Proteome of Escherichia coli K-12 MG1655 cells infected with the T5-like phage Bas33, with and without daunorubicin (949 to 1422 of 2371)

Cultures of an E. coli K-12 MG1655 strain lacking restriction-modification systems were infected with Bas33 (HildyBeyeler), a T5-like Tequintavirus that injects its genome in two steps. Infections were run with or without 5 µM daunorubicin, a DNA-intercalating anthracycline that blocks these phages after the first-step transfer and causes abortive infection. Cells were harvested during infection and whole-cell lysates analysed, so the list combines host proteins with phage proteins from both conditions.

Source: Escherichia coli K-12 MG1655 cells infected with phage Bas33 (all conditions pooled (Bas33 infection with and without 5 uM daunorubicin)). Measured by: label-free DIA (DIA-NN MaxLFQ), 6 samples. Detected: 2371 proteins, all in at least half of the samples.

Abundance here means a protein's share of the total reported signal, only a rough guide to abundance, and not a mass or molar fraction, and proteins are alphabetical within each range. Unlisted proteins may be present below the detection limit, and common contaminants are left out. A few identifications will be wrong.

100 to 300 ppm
* alaA, Glutamate-pyruvate aminotransferase AlaA
* allR, HTH-type transcriptional repressor AllR
* amiC, N-acetylmuramoyl-L-alanine amidase AmiC
* apaG, Protein ApaG
* aphA, Class B acid phosphatase
* arcB, Aerobic respiration control sensor protein ArcB
* argR, Arginine repressor
* aroH, Phospho-2-dehydro-3-deoxyheptonate aldolase, Trp-sensitive
* astC, Succinylornithine transaminase
* bas33_0006, Prohead protease
* bas33_0022, Lateral tail fiber assembly protein
* bas33_0023, Lateral tail fiber protein
* bas33_0029, Recombination nuclease subunit 2
* bas33_0034, ATP-dependent helicase
* bas33_0037, DNA primase
* bas33_0048, Helicase
* bas33_0076, HNH nuclease domain-containing protein
* bas33_0123, Uncharacterized protein
* bas33_0172, DNA-(apurinic or apyrimidinic site) endonuclease
* bas33_0174, Uncharacterized protein
* bas33_0192, Superinfection exclusion protein
* coaA, Pantothenate kinase
* creA, Protein CreA
* cysE, Serine acetyltransferase
* cysH, Phosphoadenosine 5'-phosphosulfate reductase
* ddlB, D-alanine--D-alanine ligase B
* dhaM, PEP-dependent dihydroxyacetone kinase, phosphoryl donor subunit DhaM
* elaA, Protein ElaA
* era, GTPase Era
* erfK, Probable L,D-transpeptidase ErfK/SrfK
* fabY, Probable acyltransferase FabY
* folX, Dihydroneopterin triphosphate 2'-epimerase
* frsA, Esterase FrsA
* fruA, PTS system fructose-specific EIIB'BC component
* ftsE, Cell division ATP-binding protein FtsE
* glgP, Glycogen phosphorylase
* glpA, Anaerobic glycerol-3-phosphate dehydrogenase subunit A
* glpX, Fructose-1,6-bisphosphatase 1 class 2
* gltD, Glutamate synthase [NADPH] small chain
* hemY, Protein HemY
* hflD, High frequency lysogenization protein HflD
* hflX, GTPase HflX
* hscB, Co-chaperone protein HscB
* hxpB, Hexitol phosphatase B
* hybO, Hydrogenase-2 small chain
* ispB, Octaprenyl diphosphate synthase
* kdgK, 2-dehydro-3-deoxygluconokinase
* kdsD, Arabinose 5-phosphate isomerase KdsD
* lamB, Maltoporin
* lepB, Signal peptidase I
* ligA, DNA ligase
* lldD, L-lactate dehydrogenase
* lolB, Outer-membrane lipoprotein LolB
* lolD, Lipoprotein-releasing system ATP-binding protein LolD
* lpoA, Penicillin-binding protein activator LpoA
* ltaE, Low specificity L-threonine aldolase
* mdoD, Glucans biosynthesis protein D
* metH, Methionine synthase
* mgtA, Magnesium-transporting ATPase, P-type 1
* moaE, Molybdopterin synthase catalytic subunit
* mreC, Cell shape-determining protein MreC
* mukE, Chromosome partition protein MukE
* murE, UDP-N-acetylmuramoyl-L-alanyl-D-glutamate--2,6-diaminopimelate ligase
* mutL, DNA mismatch repair protein MutL
* oxyR, DNA-binding transcriptional dual regulator OxyR
* pdxA, 4-hydroxythreonine-4-phosphate dehydrogenase
* pheA, Bifunctional chorismate mutase/prephenate dehydratase
* pldA, Phospholipase A1
* pncC, Nicotinamide-nucleotide amidohydrolase PncC
* pntA, NAD(P) transhydrogenase subunit alpha
* prc, Tail-specific protease
* prfA, Peptide chain release factor RF1
* proB, Glutamate 5-kinase
* proP, Proline/betaine transporter
* pssA, CDP-diacylglycerol--serine O-phosphatidyltransferase PssA
* pth, Peptidyl-tRNA hydrolase
* ptsN, Nitrogen regulatory protein
* purR, HTH-type transcriptional repressor PurR
* rihC, Non-specific ribonucleoside hydrolase RihC
* rlmF, Ribosomal RNA large subunit methyltransferase F
* rluC, Ribosomal large subunit pseudouridine synthase C
* rph, Truncated inactive ribonuclease PH
* rsfS, Ribosomal silencing factor RsfS
* rsmB, Ribosomal RNA small subunit methyltransferase B
* ruvA, Holliday junction branch migration complex subunit RuvA
* sdhD, Succinate dehydrogenase hydrophobic membrane anchor subunit
* sufD, Iron-sulfur cluster assembly protein SufD
* tesB, Acyl-CoA thioesterase 2
* thyA, Thymidylate synthase
* tldD, Metalloprotease TldD
* tolQ, Tol-Pal system protein TolQ
* treA, Periplasmic trehalase
* treC, Trehalose-6-phosphate hydrolase
* truB, tRNA pseudouridine synthase B
* trxC, Thioredoxin 2
* tsaB, tRNA threonylcarbamoyladenosine biosynthesis protein TsaB
* tsaE, tRNA threonylcarbamoyladenosine biosynthesis protein TsaE
* ubiG, Ubiquinone biosynthesis O-methyltransferase
* uvrA, UvrABC system protein A
* xseB, Exodeoxyribonuclease 7 small subunit
* yadG, Uncharacterized ABC transporter ATP-binding protein YadG
* yajL, Protein/nucleic acid deglycase 3
* ybhL, Inner membrane protein YbhL
* ybjN, Uncharacterized protein YbjN
* yceB, Uncharacterized lipoprotein YceB
* ydbK, Probable pyruvate-flavodoxin oxidoreductase
* ydcF, Protein YdcF
* ydcJ, 2-oxoadipate dioxygenase/decarboxylase
* yeaY, Uncharacterized lipoprotein YeaY
* yedD, Uncharacterized lipoprotein YedD
* yegD, Uncharacterized chaperone protein YegD
* yejK, Nucleoid-associated protein YejK
* yfcG, Disulfide-bond oxidoreductase YfcG
* yfcH, Epimerase family protein YfcH
* ygiM, Uncharacterized protein YgiM
* ygjR, Uncharacterized oxidoreductase YgjR
* yheS, Probable ATP-binding protein YheS
* yhgF, Protein YhgF
* yhhW, Quercetin 2,3-dioxygenase
* yhhX, Uncharacterized oxidoreductase YhhX
* yhiI, Uncharacterized protein YhiI
* yjaG, Uncharacterized protein YjaG
* yjdJ, Uncharacterized protein YjdJ
* yjiA, Zinc chaperone YjiA
* yncE, Uncharacterized protein YncE
* ynfB, UPF0482 protein YnfB
* ytfP, Gamma-glutamylcyclotransferase family protein YtfP

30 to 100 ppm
* aas, Bifunctional protein Aas
* aceK, Isocitrate dehydrogenase kinase/phosphatase
* acrB, Multidrug efflux pump subunit AcrB
* alaC, Glutamate-pyruvate aminotransferase AlaC
* amn, AMP nucleosidase
* ampE, Protein AmpE
* amyA, Cytoplasmic alpha-amylase
* ansA, L-asparaginase 1
* apaH, Bis(5'-nucleosyl)-tetraphosphatase [symmetrical]
* araF, L-arabinose-binding periplasmic protein
* argE, Acetylornithine deacetylase
* argP, HTH-type transcriptional regulator ArgP
* aroC, Chorismate synthase
* aroD, 3-dehydroquinate dehydratase
* aroL, Shikimate kinase 2
* asnA, Aspartate--ammonia ligase
* asnB, Asparagine synthetase B [glutamine-hydrolyzing]
* avtA, Valine--pyruvate aminotransferase
* azoR, FMN-dependent NADH:quinone oxidoreductase
* baeR, Transcriptional regulatory protein BaeR
* bas33_0004, Portal protein
* bas33_0011, Head completion protein
* bas33_0041, NAD-dependent DNA ligase B subunit
* bas33_0044, Transcriptional coactivator p15 (PC4) C-terminal domain-containing protein
* bas33_0052, DUF7415 domain-containing protein
* bas33_0058, Uncharacterized protein
* bas33_0070, NADAR domain-containing protein
* bas33_0078, Phage protein
* bas33_0133, Uncharacterized protein
* bas33_0141, Clp-like protease
* bas33_0151, Serine/threonine phosphatase
* bas33_0163, Uncharacterized protein
* bas33_0169, Phage protein
* bas33_0170, Uncharacterized protein
* basR, Transcriptional regulatory protein BasR
* bepA, Beta-barrel assembly-enhancing protease
* bglX, Periplasmic beta-glucosidase
* btsT, Pyruvate/proton symporter BtsT
* cca, Multifunctional CCA protein
* cmoA, Carboxy-S-adenosyl-L-methionine synthase
* cmoB, tRNA U34 carboxymethyltransferase
* coaBC, Coenzyme A biosynthesis bifunctional protein CoaBC
* cobB, NAD-dependent protein deacylase
* codA, Cytosine deaminase
* cpdB, 2',3'-cyclic-nucleotide 2'-phosphodiesterase/3'-nucleotidase
* cra, Catabolite repressor/activator
* csiE, Stationary phase-inducible protein CsiE
* cspD, Cold shock-like protein CspD
* cyaY, Iron-sulfur cluster assembly protein CyaY
* cydD, Glutathione/L-cysteine transport system ATP-binding/permease protein CydD
* cysB, HTH-type transcriptional regulator CysB
* dapF, Diaminopimelate epimerase
* dcuB, Anaerobic C4-dicarboxylate transporter DcuB
* deoR, Deoxyribose operon repressor
* dkgB, Methylglyoxal reductase DkgB
* dnaA, Chromosomal replication initiator protein DnaA
* dnaB, Replicative DNA helicase DnaB
* dnaX, DNA polymerase III subunit tau
* dppD, Dipeptide transport ATP-binding protein DppD
* dppF, Dipeptide transport ATP-binding protein DppF
* dsdA, D-serine dehydratase
* dtd, D-aminoacyl-tRNA deacylase
* dusA, tRNA-dihydrouridine(20/20a) synthase
* efeO, Iron uptake system component EfeO
* entB, Enterobactin synthase component B
* envC, Murein hydrolase activator EnvC
* eutL, Bacterial microcompartment shell protein EutL
* evgA, DNA-binding transcriptional activator EvgA
* exbD, Biopolymer transport protein ExbD
* fabR, HTH-type transcriptional repressor FabR
* fadH, 2,4-dienoyl-CoA reductase [(2E)-enoyl-CoA-producing]
* fadR, Fatty acid metabolism regulator protein
* fdhD, Sulfur carrier protein FdhD
* fdhE, Protein FdhE
* fdnG, Formate dehydrogenase, nitrate-inducible, major subunit
* fdnH, Formate dehydrogenase, nitrate-inducible, iron-sulfur subunit
* feoA, Fe(2+) transport protein A
* fetA, Probable iron export ATP-binding protein FetA
* fimC, Chaperone protein FimC
* fiu, Catecholate siderophore receptor Fiu
* focA, Formate channel FocA
* folC, Dihydrofolate synthase/folylpolyglutamate synthase
* folP, Dihydropteroate synthase
* fpr, Flavodoxin/ferredoxin--NADP reductase
* frdC, Fumarate reductase subunit C
* frmR, Transcriptional repressor FrmR
* ftsA, Cell division protein FtsA
* ftsN, Cell division protein FtsN
* fucI, L-fucose isomerase
* fucO, Lactaldehyde reductase
* fumD, Fumarase D
* garL, 5-keto-4-deoxy-D-glucarate aldolase
* gcd, Quinoprotein glucose dehydrogenase
* gcvR, Glycine cleavage system transcriptional repressor
* gdhA, NADP-specific glutamate dehydrogenase
* ggt, Glutathione hydrolase proenzyme
* ghrA, Glyoxylate/hydroxypyruvate reductase A
* glgB, 1,4-alpha-glucan branching enzyme GlgB
* glnQ, Glutamine transport ATP-binding protein GlnQ
* gloB, Hydroxyacylglutathione hydrolase GloB
* glpB, Anaerobic glycerol-3-phosphate dehydrogenase subunit B
* glpC, Anaerobic glycerol-3-phosphate dehydrogenase subunit C
* glpT, Glycerol-3-phosphate transporter
* gltB, Glutamate synthase [NADPH] large chain
* gmhB, D-glycero-beta-D-manno-heptose-1,7-bisphosphate 7-phosphatase
* gsk, Guanosine-inosine kinase
* gutQ, Arabinose 5-phosphate isomerase GutQ
* hcp, Hydroxylamine reductase
* hcxB, Hydroxycarboxylate dehydrogenase B
* hemG, Protoporphyrinogen IX dehydrogenase [quinone]
* hisB, Histidine biosynthesis bifunctional protein HisB
* hisD, Histidinol dehydrogenase
* hisG, ATP phosphoribosyltransferase
* hisI, Histidine biosynthesis bifunctional protein HisIE
* hrpA, ATP-dependent RNA helicase HrpA
* hyaD, Hydrogenase 1 maturation protease
* hybA, Hydrogenase-2 operon protein HybA
* hypB, Hydrogenase maturation factor HypB
* hypE, Carbamoyl dehydratase HypE
* ilvC, Ketol-acid reductoisomerase (NADP(+))
* ilvE, Branched-chain-amino-acid aminotransferase
* ispA, Farnesyl diphosphate synthase
* ispE, 4-diphosphocytidyl-2-C-methyl-D-erythritol kinase
* ispF, 2-C-methyl-D-erythritol 2,4-cyclodiphosphate synthase
* ispU, Ditrans,polycis-undecaprenyl-diphosphate synthase ((2E,6E)-farnesyl-diphosphate specific)
* kdsC, 3-deoxy-D-manno-octulosonate 8-phosphate phosphatase KdsC
* lhgD, L-2-hydroxyglutarate dehydrogenase
* loiP, Metalloprotease LoiP
* lptF, Lipopolysaccharide export system permease protein LptF
* lpxB, Lipid-A-disaccharide synthase
* lpxC, UDP-3-O-acyl-N-acetylglucosamine deacetylase
* lpxM, Lipid A biosynthesis myristoyltransferase
* mak, Fructokinase
* matP, Macrodomain Ter protein
* mdaB, NADPH:quinone oxidoreductase MdaB
* melA, Alpha-galactosidase
* menC, o-succinylbenzoate synthase
* metE, 5-methyltetrahydropteroyltriglutamate--homocysteine methyltransferase
* metL, Bifunctional aspartokinase/homoserine dehydrogenase 2
* mfd, Transcription-repair-coupling factor
* mgsA, Methylglyoxal synthase
* minC, Septum site-determining protein MinC
* mioC, Protein MioC
* mlaF, Intermembrane phospholipid transport system ATP-binding protein MlaF
* mnmG, tRNA uridine 5-carboxymethylaminomethyl modification enzyme MnmG
* moaC, Cyclic pyranopterin monophosphate synthase
* modA, Molybdate-binding protein ModA
* modE, DNA-binding transcriptional dual regulator ModE
* mppA, Periplasmic murein peptide-binding protein MppA
* mprA, Transcriptional repressor MprA
* mraZ, Transcriptional regulator MraZ
* msbA, ATP-dependent lipid A-core flippase
* mukF, Chromosome partition protein MukF
* murD, UDP-N-acetylmuramoylalanine--D-glutamate ligase
* murF, UDP-N-acetylmuramoyl-tripeptide--D-alanyl-D-alanine ligase
* murG, UDP-N-acetylglucosamine--N-acetylmuramyl-(pentapeptide) pyrophosphoryl-undecaprenol N-acetylglucosamine transferase
* murI, Glutamate racemase
* murQ, N-acetylmuramic acid 6-phosphate etherase
* mutS, DNA mismatch repair protein MutS
* nadC, Nicotinate-nucleotide pyrophosphorylase [carboxylating]
* nagC, DNA-binding transcriptional dual regulator NagC
* nagE, PTS system N-acetylglucosamine-specific EIICBA component
* nagK, N-acetyl-D-glucosamine kinase
* nagZ, Beta-hexosaminidase
* nanE, Putative N-acetylmannosamine-6-phosphate 2-epimerase
* nanQ, N-acetylneuraminate anomerase NanQ
* nanY, 2,7-anhydro-N-acetylneuraminate hydratase
* narK, Nitrate/nitrite antiporter NarK
* narP, Nitrate/nitrite response regulator protein NarP
* nemA, N-ethylmaleimide reductase
* nfi, Endonuclease V
* nfo, Endonuclease 4
* nikA, Nickel-binding periplasmic protein
* nlpE, Lipoprotein NlpE
* nlpI, Lipoprotein NlpI
* nnr, Bifunctional NAD(P)H-hydrate repair enzyme Nnr
* nudC, NAD-capped RNA hydrolase NudC
* nudE, ADP compounds hydrolase NudE
* nudJ, Phosphatase NudJ
* nuoH, NADH-quinone oxidoreductase subunit H
* nupC, Nucleoside permease NupC
* oppB, Oligopeptide transport system permease protein OppB
* paeA, Polyamine export protein
* parE, DNA topoisomerase 4 subunit B
* pcm, Protein-L-isoaspartate O-methyltransferase
* pdxK, Pyridoxine/pyridoxal/pyridoxamine kinase
* pepE, Peptidase E
* phoB, Phosphate regulon transcriptional regulatory protein PhoB
* pitA, Low-affinity inorganic phosphate transporter PitA
* plaP, Low-affinity putrescine importer PlaP
* plsB, Glycerol-3-phosphate acyltransferase
* pntB, NAD(P) transhydrogenase subunit beta
* potB, Spermidine/putrescine transport system permease protein PotB
* ppsR, Phosphoenolpyruvate synthase regulatory protein
* ppx, Exopolyphosphatase
* pqiB, Intermembrane transport protein PqiB
* pqiC, Intermembrane transport lipoprotein PqiC
* proV, Glycine betaine/proline betaine transport system ATP-binding protein ProV
* pspF, Psp operon transcriptional activator
* ptsP, Phosphoenolpyruvate-dependent phosphotransferase system
* purH, Bifunctional purine biosynthesis protein PurH
* pxpB, 5-oxoprolinase subunit B
* pxpC, 5-oxoprolinase subunit C
* pyrB, Aspartate carbamoyltransferase catalytic subunit
* pyrD, Dihydroorotate dehydrogenase (quinone)
* pyrI, Aspartate carbamoyltransferase regulatory chain
* qmcA, Protein QmcA
* queC, 7-cyano-7-deazaguanine synthase
* queF, NADPH-dependent 7-cyano-7-deazaguanine reductase
* rapZ, RNase adapter protein RapZ
* ratB, UPF0125 protein RatB
* rbsK, Ribokinase
* rcsD, Phosphotransferase RcsD
* ribF, Bifunctional riboflavin kinase/FMN adenylyltransferase
* rlhA, 23S rRNA 5-hydroxycytidine C2501 synthase
* rlmB, 23S rRNA (guanosine-2'-O-)-methyltransferase RlmB
* rlmE, Ribosomal RNA large subunit methyltransferase E
* rlmG, Ribosomal RNA large subunit methyltransferase G
* rlmH, Ribosomal RNA large subunit methyltransferase H
* rlmJ, Ribosomal RNA large subunit methyltransferase J
* rlmL, Ribosomal RNA large subunit methyltransferase K/L
* rlmM, Ribosomal RNA large subunit methyltransferase M
* rlpA, Endolytic peptidoglycan transglycosylase RlpA
* rluA, Dual-specificity RNA pseudouridine synthase RluA
* rna, Ribonuclease I
* rng, Ribonuclease G
* rnk, Regulator of nucleoside diphosphate kinase
* rnpA, Ribonuclease P protein component
* rpoE, ECF RNA polymerase sigma-E factor
* rpoN, RNA polymerase sigma-54 factor
* rsd, Regulator of sigma D
* rseB, Sigma-E factor regulatory protein RseB
* rsgA, Small ribosomal subunit biogenesis GTPase RsgA
* rsmE, Ribosomal RNA small subunit methyltransferase E
* rsmG, Ribosomal RNA small subunit methyltransferase G
* rsmI, Ribosomal RNA small subunit methyltransferase I
* rstA, Transcriptional regulatory protein RstA
* ruvB, Holliday junction branch migration complex subunit RuvB
* sbcB, Exodeoxyribonuclease I
* sdaB, L-serine dehydratase 2
* secF, Protein translocase subunit SecF
* selB, Selenocysteine-specific elongation factor
* serA, D-3-phosphoglycerate dehydrogenase
* slt, Soluble lytic murein transglycosylase
* slyX, Protein SlyX
* sohB, Probable protease SohB
* solA, N-methyl-L-tryptophan oxidase
* spoT, Bifunctional (p)ppGpp synthase/hydrolase SpoT
* sseB, Protein SseB
* sspB, Stringent starvation protein B
* sufB, Iron-sulfur cluster assembly protein SufB
* sufE, Cysteine desulfuration protein SufE
* sufS, Cysteine desulfurase
* tatB, Sec-independent protein translocase protein TatB
* tdk, Thymidine kinase
* tesA, Thioesterase 1/protease 1/lysophospholipase L1
* thiL, Thiamine-monophosphate kinase
* treB, PTS system trehalose-specific EIIBC component
* trhO, tRNA uridine(34) hydroxylase
* trkA, Trk system potassium uptake protein TrkA
* trpC, Tryptophan biosynthesis protein TrpCF
* trpR, Trp operon repressor
* truD, tRNA pseudouridine synthase D
* tsaD, tRNA N6-adenosine threonylcarbamoyltransferase
* tyrA, T-protein
* tyrB, Aromatic-amino-acid aminotransferase
* tyrR, HTH-type transcriptional regulatory protein TyrR
* ubiD, 3-octaprenyl-4-hydroxybenzoate carboxy-lyase
* ubiF, 3-demethoxyubiquinol 3-hydroxylase
* ugpB, sn-glycerol-3-phosphate-binding periplasmic protein UgpB
* ung, Uracil-DNA glycosylase
* uup, ATP-binding protein Uup
* uvrB, UvrABC system protein B
* uvrC, UvrABC system protein C
* uvrY, Response regulator UvrY
* uxuB, D-mannonate oxidoreductase
* waaY, Lipopolysaccharide core heptose(II) kinase WaaY
* wecB, UDP-N-acetylglucosamine 2-epimerase
* wecE, dTDP-4-amino-4,6-dideoxygalactose transaminase
* wzzE, ECA polysaccharide chain length modulation protein
* yafV, Omega-amidase YafV
* yagU, Inner membrane protein YagU
* yaiL, Uncharacterized protein YaiL
* yajD, Putative HNH nuclease YajD
* ybdR, Uncharacterized zinc-type alcohol dehydrogenase-like protein YbdR
* ybfF, Esterase YbfF
* ybgA, Uncharacterized protein YbgA
* ycbJ, Uncharacterized protein YcbJ
* ycbX, Uncharacterized protein YcbX
* ycbZ, Putative Lon protease homolog
* yccF, Inner membrane protein YccF
* ycfH, Uncharacterized metal-dependent hydrolase YcfH
* ycgB, Uncharacterized protein YcgB
* ycgM, Oxaloacetate tautomerase YcgM
* ychJ, UPF0225 protein YchJ
* yciA, Acyl-CoA thioester hydrolase YciA
* yciH, Uncharacterized protein YciH
* yciK, Uncharacterized oxidoreductase YciK
* ydcY, Uncharacterized protein YdcY
* ydeJ, Protein YdeJ
* ydeN, Uncharacterized sulfatase YdeN
* ydfK/ynaE, Cold shock protein YdfK
* ydhS, Uncharacterized protein YdhS
* yeaH, UPF0229 protein YeaH
* yeaO, Uncharacterized protein YeaO
* yebE, Inner membrane protein YebE
* yecF, Uncharacterized protein YecF
* yfcE, Phosphodiesterase YfcE
* yfeY, Uncharacterized protein YfeY
* yffS, Uncharacterized protein YffS
* yfiH, Purine nucleoside phosphorylase YfiH
* ygeY, Uncharacterized protein YgeY
* ygfB, UPF0149 protein YgfB
* ygiB, UPF0441 protein YgiB
* ygiF, Inorganic triphosphatase
* yhbW, Luciferase-like monooxygenase
* yhdE, dTTP/UTP pyrophosphatase
* yhjD, Inner membrane protein YhjD
* yhjG, AsmA family protein YhjG
* yhjJ, Protein YhjJ
* yiaD, Probable lipoprotein YiaD
* yibF, Uncharacterized GST-like protein YibF
* yicH, AsmA family protein YicH
* yidA, Sugar phosphatase YidA
* yieP, Uncharacterized HTH-type transcriptional regulator YieP
* yigL, Pyridoxal phosphate phosphatase YigL
* yjgR, Uncharacterized protein YjgR
* yjhU, Uncharacterized transcriptional regulator YjhU
* yjjI, Uncharacterized protein YjjI
* ykgG, Uncharacterized protein YkgG
* ylaC, Inner membrane protein YlaC
* ynfF, Probable dimethyl sulfoxide reductase chain YnfF
* ynfG, Probable anaerobic dimethyl sulfoxide reductase chain YnfG
* ynjE, Thiosulfate sulfurtransferase YnjE
* ypeA, Acetyltransferase YpeA
* ypfH, Esterase YpfH
* yqcA, Flavodoxin YqcA
* yqgE, UPF0301 protein YqgE
* yqjC, Protein YqjC
* yqjH, NADPH-dependent ferric-chelate reductase
* yqjK, Uncharacterized protein YqjK
* ytfB, Cell division protein YtfB
* ytfJ, Uncharacterized protein YtfJ
* zapD, Cell division protein ZapD
* zipA, Cell division protein ZipA
* znuA, High-affinity zinc uptake system protein ZnuA
* zur, Zinc uptake regulation protein